**Deuterated oleate versus vehicle: sphingomyelins in spent medium of human Huh7 cells**

Huh7 human hepatoma cells were grown for 48 hours in delipidated medium with 100 µM BSA-bound oleate (cis 18:1) carrying nine deuterium atoms, or a BSA-ethanol vehicle. Unlabelled sphingomyelin species in the spent medium were measured by targeted LC-MS/MS. The deuterium label lets sphingomyelin made from the supplied oleate be told apart from other sphingomyelin.

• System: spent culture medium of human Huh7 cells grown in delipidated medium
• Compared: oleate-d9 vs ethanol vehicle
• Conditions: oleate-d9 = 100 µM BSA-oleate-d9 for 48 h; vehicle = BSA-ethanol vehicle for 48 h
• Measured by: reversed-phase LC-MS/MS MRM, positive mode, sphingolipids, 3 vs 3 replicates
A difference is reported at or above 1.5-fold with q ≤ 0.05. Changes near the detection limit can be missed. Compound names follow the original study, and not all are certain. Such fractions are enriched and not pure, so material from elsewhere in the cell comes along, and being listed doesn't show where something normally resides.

Of 22 compounds compared, 1 was higher and none lower in “oleate-d9” than in “vehicle”.

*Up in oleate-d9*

| molecule | factor |
| --- | --- |
| SM 36:3;O2 | 5.2× |

SM 36:3 rose about fivefold. Sphingomyelins built directly from the labelled oleate carry deuterium and are not listed, so this rise is an indirect effect on unlabelled lipid.